Myh13, Myosin, heavy polypeptide 13, skeletal muscle, Mus musculus [B1AR69]

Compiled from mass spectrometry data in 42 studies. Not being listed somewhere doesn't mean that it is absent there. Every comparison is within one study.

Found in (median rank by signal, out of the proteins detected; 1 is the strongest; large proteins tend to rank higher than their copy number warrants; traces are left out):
* pelvis [rank 130 of 6100 (1 study)]
* forearm bone [rank 190 of 6400 (1 study)]
* cardiomyocytes [rank 140 of 3200 (2 studies, 58 to 210)]
* triceps brachii muscle [rank 160 of 2000 (1 study)]
* left ventricle [rank 220 of 3400 (2 studies, 68 to 370)]
* tendon [rank 180 of 2300 (1 study)]
* tibialis anterior muscle [rank 200 of 2500 (2 studies, 190 to 200)]
* right ventricle [rank 240 of 3500 (2 studies, 56 to 430)]
* quadriceps muscle [rank 240 of 2600 (2 studies, 51 to 430)]
* skeletal muscle [rank 450 of 3700 (7 studies, 24 to 2300)]
* femur [rank 670 of 6200 (1 study)]
* muscle [rank 560 of 2200 (2 studies, 240 to 870)]
* heart [rank 840 of 4100 (12 studies, middle half 150 to 1400)]
* J774A.1 cells (Mus musculus with Mycobacterium smegmatis) [rank 300 of 430 (1 study)]
* skeletal muscle fibers [rank 1000 of 1800 (1 study)]
* cytotoxic T cells [rank 2100 of 6800 (2 studies)]
* lineage-negative bone marrow cells [rank 2000 of 4000 (1 study)]
* primary myoblasts [rank 2400 of 4100 (1 study)]
* embryonic stem cells [rank 3500 of 6200 (2 studies, 3100 to 3900)]
* stomach [rank 5200 of 7700 (1 study)]

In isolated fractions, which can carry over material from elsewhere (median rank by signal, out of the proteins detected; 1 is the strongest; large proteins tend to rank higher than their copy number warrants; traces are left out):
* lung, nuclear extract [rank 1200 of 7400 (1 study)]
* striatum, synaptosomes [rank 2100 of 7800 (1 study)]

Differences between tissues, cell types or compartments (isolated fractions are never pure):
* lung vs liver, ZT10, in Mus musculus nuclear extract: 5-fold higher (n=3)
* type IIx vs type I fibers, in myosin-heavy-chain-immunolabeled, laser-microdissected skeletal muscle fibers from soleus and tibialis anterior of wild-type mice: 2.7-fold lower (n=13)
* type IIx vs type IIb fibers, in myosin-heavy-chain-immunolabeled, laser-microdissected skeletal muscle fibers from soleus and tibialis anterior of wild-type mice: 1.6-fold lower (n=13)